Plasma amino acids in healthy young adults

Blood plasma was drawn from untreated young adults, who served as a reference group in a trial of curcumin supplementation for age-related vascular dysfunction. Aging is linked to stiffer arteries and less nitric oxide-dependent dilation of blood vessels. A targeted LC-MS/MS panel measured amino acids and related amines, including arginine and its metabolites involved in nitric oxide production.

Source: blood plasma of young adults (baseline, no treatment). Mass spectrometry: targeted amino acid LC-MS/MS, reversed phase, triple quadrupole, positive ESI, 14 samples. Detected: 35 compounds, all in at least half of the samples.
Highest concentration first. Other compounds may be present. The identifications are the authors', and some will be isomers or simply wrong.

1. Glutamine
2. Alanine
3. Glycine
4. Valine
5. Proline
6. Lysine
7. Threonine
8. Leucine
9. Serine
10. Taurine
11. Arginine
12. Isoleucine
13. Tyrosine
14. Cystine
15. Phenylalanine
16. Tryptophan
17. Asparagine
18. Glutamic acid
19. Ornithine
20. Citrulline
21. Histidine
22. Methionine
23. 2-Aminobutyric acid
24. beta-Alanine
25. Hydroxyproline
26. Sarcosine
27. Ethanolamine
28. Aspartic acid
29. Phosphoethanolamine: detected in 13 of 14
30. 3-Methylhistidine
31. allo-Isoleucine: detected in 11 of 14
32. 3-Aminoisobutyric acid
33. 2-Aminoadipic acid: detected in 13 of 14
34. Hydroxylysine: detected in 11 of 14
35. 4-Aminobutyric acid: detected in 10 of 14

Glutamine is the most abundant amino acid, followed by alanine, glycine and valine, a pattern typical of human plasma. The nitric oxide-related amino acids arginine, ornithine and citrulline fall in the middle of the ranking.